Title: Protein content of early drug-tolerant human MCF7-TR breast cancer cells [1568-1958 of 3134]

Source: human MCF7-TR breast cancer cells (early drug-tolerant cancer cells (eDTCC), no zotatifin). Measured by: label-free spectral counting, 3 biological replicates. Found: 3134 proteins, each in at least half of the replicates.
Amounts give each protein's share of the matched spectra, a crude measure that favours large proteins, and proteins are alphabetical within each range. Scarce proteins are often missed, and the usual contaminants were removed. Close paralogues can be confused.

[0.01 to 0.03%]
AAAS
ABCB6
ABCF2
ABR
ABRACL
ACAA2
ACAD10
ACADS
ACSF2
AK1
AKAP8
AKT1
ALDH6A1
ALG1
ANKRD28
ANO10
APPL1
ARFIP1
ARHGAP35
ARL8A
ATAD1
ATG4B
ATL3
ATP5MG
ATP5PF
ATP6V1D
BCAT2
BCLAF1
BRCC3
BRIX1
C11orf68
CCDC43
CDC73
CDK1
CDKN2AIP
CERS2
CIAO2B
CISD1
CLINT1
CLPB
CNNM4
CNOT9
COG1
COPS3
COPS7A
COPS8
COX5B
CPSF2
CPSF6
CRKL
CSK
CSTB
CSTF2T
CUL1
CUL2
CUL4B
CUX1
CYP51A1
DCAF1
DDT
DDX60L
DECR2
DHODH
DHPS
DHX29
DHX30
DHX38
DLG1
DNAJC3
DNAJC9
DNM1
DNM3
DPM1
DPP7
DSG2
EBNA1BP2
EFHD2
EHD4
EIF3F
EIF3G
EIF3H
ELAVL1
EMC2
EMC7
EML4
EPS8
EPS8L2
ERGIC3
ETFDH
EXOC2
EXOC3
EXOSC2
EXOSC4
EXOSC7
FAHD2B
FAM114A2
FAM120C
FAM98B
FBXO22
FDXR
FKBP3
FXR1
FXR2
G3BP2
GADD45GIP1
GAK
GALNS
GAR1
GBP1
GEMIN4
GET4
GGH
GLA
GMDS
GNAI1
GNAO1
GNL1
GOLPH3
GORASP2
GPD1L
GPHN
GRPEL1
GSTK1
GSTT1
GTF2F1
GTF3C1
GTF3C3
HDAC1
HDDC2
HDDC3
HGH1
HIBADH
HIP1R
HMGB3
HMGCS1
HMGN1
HPCAL1
HSD17B12
HSD17B8
HTT
IDH3G
IFI35
IFI44L
IFITM3
IFT27
IGFBP2
INTS2
IQGAP3
IRF2BPL
ITGA2
ITGAV
ITPK1
KIF5A
KIF5C
KIFBP
KLHDC7B
LACTB2
LAD1
LAMP1
LAMTOR1
LAMTOR5
LARP7
LAS1L
LASP1
LCN2
LGALS1
LNPEP
LPCAT1
LRPAP1
LSS
LYAR
MADD
MAGOH
MAN2B1
MANF
MAP2K1
MBOAT7
MESD
MIEN1
MMUT
MOCS3
MRI1
MRPL1
MRPL37
MRPL46
MRPS22
MRPS31
MRPS9
MTA3
MTHFD1L
MTPN
MTREX
MTX1
MTX2
MYEF2
MYL6
MYO5B
NAPG
NCAPG
NDUFV2
NECTIN2
NEDD4
NELFCD
NEMF
NENF
NHLRC2
NME3
NMT1
NOC4L
NOLC1
NPTN
NTMT1
NUBP1
NUBP2
NUCB1
NUCKS1
NUDC
NUDT2
NUP107
NUP214
NUP98
OSBPL8
OXSM
PAAF1
PAIP1
PAK1
PARP12
PAXX
PBDC1
PCBP3
PCMT1
PDAP1
PDCD5
PDCD6
PDE12
PDF
PIR
PMVK
POGZ
POLR1E
POLR2A
POLR2B
POLR2D
PPCS
PPFIA1
PPIF
PPIH
PPME1
PPP1R14B
PPP1R3D
PPP4R3A
PPP5C
PRKAA1
PRKD2
PRKRA
PRMT5
PSMD8
PSMD9
PSMG1
PSPH
PTBP3
PURA
PWP2
PYCR1
QTRT2
RAB13
RAB22A
RAB30
RAB39A
RAB4A
RAB9A
RAC3
RAD50
RALA
RANBP2
RAP2A
RAP2B
RBM12
RBM25
RBM4
RBM42
RBMXL1
RDH11
RDX
RECQL
REEP5
REL
RNF20
RPE
RPL21
RPL26
RPL26L1
RPL27A
RPL28
RPS15A
RPS19
RPS6KB1
RRP1
S100A14
SAE1
SAR1A
SAR1B
SCAMP1
SCYL1
SDF2L1
SEPHS1
SEPTIN10
SF1
SF3B4
SH3BGRL3
SKIC2
SLC25A1
SLC35B2
SLIRP
SMARCC1
SMC4
SMCHD1
SNRPB2
SNX1
SNX27
SNX5
SNX9
SON
SPRYD4
SPTLC2
SQLE
SRI
SRPRA
SRRM1
SRSF4
STMN1
STT3B
STX12
STX16
STXBP2
SUPT6H
SYMPK
SYNJ2BP
TBC1D15
TBCA
TBCB
TBCE
TBL1X
TBL3
TCEA1
TECR
THNSL1
THOP1
THUMPD1
TIAL1
TIMM9
TM9SF3
TMED3
TMEM165
TMF1
TMLHE
TMX1
TOLLIP
TRAF2
TRIM56
TRMT112
TRMT1L
TSR1
TXLNA
U2AF1L5
UAP1
UBE2D3
UBE2I
UBE2V2
UBQLN2
UBR2
UBXN1
UBXN4
UFD1
UQCRFS1P1
UQCRH
USP11
UTP14A
UTP20
UTP4
VASP
VAT1
VPS4A
WASHC2A
WDR26
WDR43
WDR46
WDR77
WRNIP1
YARS2
ZNFX1